Mus musculus Lix1l – LIX1-like protein

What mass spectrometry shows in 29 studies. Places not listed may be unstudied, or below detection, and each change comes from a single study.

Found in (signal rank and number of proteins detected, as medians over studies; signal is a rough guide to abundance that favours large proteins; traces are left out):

fibroblasts  no. 2200 of 7900 (1 study)
glomerulus  no. 2100 of 6300 (1 study)
embryonic cerebral cortex  no. 2100 of 5300 (1 study)
primary neurons  no. 2800 of 9200 (1 study)
thymus  no. 2800 of 8000 (1 study)
aorta  no. 2800 of 4800 (1 study)
embryo head  no. 3700 of 7400 (1 study)
embryonic fibroblasts  no. 3900 of 6800 (10 studies, middle half 3700 to 4600)
cortical neurons  no. 4400 of 8600 (1 study)
ovary  no. 4000 of 5900 (1 study)
somites  no. 4700 of 7500 (1 study)
spinal cord stem cell cultures  no. 4900 of 7700 (1 study)
liver sinusoidal endothelial cells  no. 4500 of 6500 (1 study)
anterior presomitic mesoderm  no. 4900 of 7500 (1 study)
NIH-3T3 cells  no. 4600 of 6800 (1 study)
posterior presomitic mesoderm  no. 5100 of 7400 (1 study)
CD8+ T cells  no. 5300 of 7700 (1 study)
thoracic aorta  no. 5500 of 7900 (1 study)
glomeruli  no. 6600 of 9700 (1 study)

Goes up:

liver of mice | CDAHFD vs regular chow | 3.2-fold (n=6)

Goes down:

mouse 661W photoreceptor-derived cells | 50 uM H2O2 for 12 h vs untreated | 1.6-fold (n=3)

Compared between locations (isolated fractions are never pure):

Mus musculus nuclear extract | lung vs liver, ZT7 | quantified only in Lung ZT7 (n=3)
Mus musculus nuclear extract | lung vs liver, ZT10 | quantified only in Lung ZT10 (n=3)